Title: sodF1 (Superoxide dismutase [Fe-Zn] 1) in Streptomyces coelicolor [O51917]

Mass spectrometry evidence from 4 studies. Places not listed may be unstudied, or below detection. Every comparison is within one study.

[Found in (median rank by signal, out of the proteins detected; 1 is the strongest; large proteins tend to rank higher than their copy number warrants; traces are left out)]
  cultured cells | #480 of 1900 (4 studies, 100 to 1300)

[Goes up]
  Streptomyces coelicolor colonies grown on SFM agar | strain 2H1A vs wild type | 1.7-fold (n=3)
  Streptomyces coelicolor colonies grown on SFM agar | strain 2H1I vs wild type | 1.7-fold (n=3)
  Streptomyces coelicolor colonies grown on SFM agar | strain 9H1A vs wild type | 2.3-fold (n=3)
  Streptomyces coelicolor colonies grown on SFM agar | strain 9H1B vs wild type | 1.7-fold (n=3)
  Streptomyces coelicolor A3(2) scbA deletion strains grown on solid 79NG medium | atrA overexpression vs empty vector, both in scbA deletion strain, 27 h | 2-fold (n=3)